RBBP7 Histone-binding protein RBBP7 in Gallus gallus [Q9I8G9]

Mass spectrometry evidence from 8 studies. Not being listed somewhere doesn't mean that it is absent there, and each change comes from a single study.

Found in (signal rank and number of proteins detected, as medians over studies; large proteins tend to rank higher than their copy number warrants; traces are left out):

- DF-1 cells | #1400 of 2800 (1 study)
- chondrogenic micromass culture | #2200 of 5900 (1 study)
- DF-1 cells (Gallus gallus with Infectious bursal disease virus) | #1600 of 2900 (1 study)
- DT40 cells | #2300 of 5100 (2 studies, 2200 to 2400)
- midbrain | #2700 of 5800 (1 study)
- brain | #3400 of 6300 (1 study)
- bursa of Fabricius (Gallus gallus with Reticuloendotheliosis virus) | #3500 of 5600 (1 study)

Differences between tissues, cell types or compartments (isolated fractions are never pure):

- migrasomes (collagen) vs cell body, in Gallus gallus embryo cells: 1.5x lower (n=3)
- migrasomes (trypsin) vs cell body, in Gallus gallus embryo cells: 1.7x lower (n=2)